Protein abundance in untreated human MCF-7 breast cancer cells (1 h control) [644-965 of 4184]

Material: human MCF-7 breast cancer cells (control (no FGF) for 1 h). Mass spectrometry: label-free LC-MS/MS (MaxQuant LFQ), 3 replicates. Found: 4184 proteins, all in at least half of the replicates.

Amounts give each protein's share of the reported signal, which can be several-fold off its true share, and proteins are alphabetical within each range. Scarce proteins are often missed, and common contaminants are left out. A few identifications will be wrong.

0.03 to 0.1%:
- ABRACL
- ADK
- ANXA7
- CAPRIN1
- CSNK2B
- DDX39A
- ETF1
- FBL
- FH
- FLNB
- GART
- GNB1
- HSBP1
- IDH3A
- MAPRE1
- MCM2
- MCM3
- MCM6
- MRPL12
- PLEC
- PSMA4
- PSMC6
- RAC1/RAC2
- RCN1
- SCAMP1
- SLC25A11
- SRM
- SYPL1
- TIMM9
- UBE2V1

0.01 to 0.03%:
- ABCE1
- ABCF1
- ACAT1
- ACAT2
- ACP1
- ACTL6A
- ACTN1
- ACTR1A
- ACTR2
- ACTR3
- ADIRF
- AIFM1
- AIP
- AK1
- ALDH9A1
- ANXA4
- AP1B1
- AP1M1
- APMAP
- ARCN1
- ARF5
- ARL6IP1
- ARPC1B
- ARPC3
- ARPC4
- ARPC5
- ARPP19
- ASS1
- ATL3
- ATOX1
- ATP1B3
- ATP5IF1
- ATP5MF
- ATP5MG
- ATP6V1A
- ATXN7L3B
- BAX
- BCCIP
- BTF3L4
- BZW1
- CAPNS1
- CAPZA2
- CARHSP1
- CAT
- CBX1
- CCDC47
- CLTA
- CLTB
- CNDP2
- CNPY2
- COPB1
- COPB2
- CPSF6
- CPT1A
- CRTAP
- CSRP1
- CTBP2
- CTNNB1
- CTPS1
- CTSD
- CYB5A
- CYC1
- CYCS
- CYP4F22
- CZIB
- DAZAP1
- DDAH2
- DDX1
- DDX17
- DDX21
- DDX3X
- DDX46
- DHCR7
- DIABLO
- DIAPH1
- DNAJA1
- DNAJA2
- DNAJB1
- DNAJC8
- DNAJC9
- DPM1
- DYNC1H1
- DYNLL2
- ECI1
- EDF1
- EFTUD2
- EIF1AX/EIF1AY
- EIF2A
- EIF2S2
- EIF3A
- EIF3C/EIF3CL
- EIF3F
- EIF3H
- EIF3K
- EMD
- ENY2
- EPRS1
- ERP44
- ESYT1
- EWSR1
- FAM136A
- FKBP3
- GARS1
- GATAD2A
- GCLC
- GFPT1
- GLRX3
- GMPS
- GNAI2
- GNG5
- GNPDA1
- GRPEL1
- GSTK1
- GTF2E2
- HADHA
- HAT1
- HK1
- HMGA1
- HSD17B10
- HYPK
- IDH1
- IDI1
- IMMT
- INTS5
- IPO5
- IPO7
- IQGAP1
- ITPK1
- JPT2
- JUP
- KPNA4
- LAMTOR5
- LAP3
- LARS1
- LCP1
- LMAN1
- LMAN2
- LMNB2
- LSM3
- LSM4
- LSM8
- MAGOHB
- MANF
- MAP2K2
- MAP4
- MARCKSL1
- MAT2B
- MCCC2
- MCM5
- MCM7
- MEPCE
- MGST1
- MRPS26
- MYCBP
- MYO5C
- NAP1L4
- NAPA
- NAXE
- NDUFA5
- NDUFB1
- NDUFB10
- NDUFB11
- NDUFB9
- NIPSNAP1
- NPM3
- NRAS
- NUDT21
- NUDT5
- OLA1
- PABPN1
- PAFAH1B2
- PARP1
- PDCD5
- PDCD6
- PDHB
- PEX19
- PFDN1
- PFDN4
- PFKL
- PGAM5
- PHPT1
- PLIN3
- PNP
- PNPO
- POLR2H
- PPIF
- PPIL1
- PPM1G
- PRKCI
- PSMA2
- PSMB3
- PSMB7
- PSMC1
- PSMC4
- PSMC5
- PSMD1
- PSMD13
- PSMD7
- PSMD9
- PSME3
- PYCR1
- RAB10
- RAB2A/RAB2B
- RAB3D
- RAB8A
- RAD23A
- RALA
- RALY
- RBM14
- RCC1
- RIDA
- RNPEP
- RPA2
- RPL18A
- RPL36AL/RPL36A
- RPL37A
- RTCB
- RTN4
- RTRAF
- RUFY1
- S100A10
- SARS1
- SCAMP3
- SCP2
- SDHA
- SEC13
- SEPTIN11
- SERPINB6
- SF1
- SF3B4
- SFXN1
- SH3BGRL3
- SLC1A5
- SMS
- SNRNP70
- SNX2
- SORD
- SPR
- SPTAN1
- SRI
- SRP14
- SRP54
- SRPRB
- SRRM2
- SSR1
- SSRP1
- STOML2
- STRAP
- SULT2B1
- SUMO1/SUMO1P1
- SUPT16H
- SYNGR2
- TAF15
- TARDBP
- TBCB
- TFG
- TIMM13
- TMED2
- TMED7
- TMOD3
- TNPO1
- TOMM40
- TOP1
- TOR1AIP2
- TPD52L1
- TRA2B
- TRMT112
- TSFM
- TXN2
- TXNRD1
- UBA2
- UBAP2L
- UBE2I
- UBE2M
- UFM1
- UQCR10
- UQCRB
- UQCRFS1/UQCRFS1P1
- UQCRH/UQCRHL
- UQCRQ
- USP5
- VAPB
- VBP1
- VPS16
- VPS29
- VPS35
- VPS4B
- WARS1
- WASHC4
- WDR77
- WIZ
- YBX3